**Metabolites in fasted liver of hepatocyte-specific Per1 knockout mice (HILIC positive mode)**

These mice lack Period 1 only in hepatocytes. Period 1 is a component of the circadian clock, and the study asks whether it controls which fuels the liver oxidizes. After a 16-hour fast the animals were infused with 13C-labelled glucose for two hours before the liver was taken. Polar metabolites were measured on a targeted hydrophilic-interaction LC-MS panel in positive ion mode.

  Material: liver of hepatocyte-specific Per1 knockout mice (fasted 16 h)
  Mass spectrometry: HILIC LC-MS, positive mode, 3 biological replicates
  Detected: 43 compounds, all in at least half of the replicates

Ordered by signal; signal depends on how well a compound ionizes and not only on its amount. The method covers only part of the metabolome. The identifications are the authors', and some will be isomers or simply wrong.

rank,metabolite
1,Creatine
2,Carnitine
3,CAR 2:0
4,Glutamine
5,Proline
6,Valine
7,Adenosine
8,Isoleucine
9,Leucine
10,Phenylalanine
11,Pyroglutamic acid
12,Histidine
13,Glutamic acid
14,AMP
15,Methionine
16,Threonine
17,Adenine
18,Tyrosine
19,Citrulline
20,Tryptophan
21,S-Adenosylhomocysteine
22,Cytidine
23,Serine
24,Dimethylarginine
25,NAD+
26,UMP
27,Lysine
28,Alanine
29,Ornithine
30,Asparagine
31,N-Acetyllysine
32,Guanosine
33,ADP
34,3-Indoleacrylic acid
35,S-Adenosylmethionine
36,Phosphocreatine
37,FAD
38,Methylguanine
39,Choline
40,Hypoxanthine
41,CDP-choline
42,UDP
43,ATP

The strongest signals are from creatine, carnitine, acetylcarnitine and glutamine, and proline and the branched-chain amino acids are also prominent. Acetylcarnitine is a carrier of acetyl units between fatty acid oxidation and mitochondrial metabolism, so it is relevant to the question of substrate choice. Intensities differ in ionization efficiency between compounds and do not give absolute amounts.